## NCU06740 (NADH-ubiquinone reductase complex 1 MLRQ subunit) in Neurospora crassa [Q1K8U3]

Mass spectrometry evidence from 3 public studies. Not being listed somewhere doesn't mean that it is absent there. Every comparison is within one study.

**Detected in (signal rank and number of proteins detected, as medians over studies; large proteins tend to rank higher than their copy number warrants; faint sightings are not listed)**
- mycelium; #1400 of 3600 (1 study)
- cultured cells; #1400 of 3200 (2 studies, 1100 to 1800)
- conidia; #1600 of 3600 (1 study)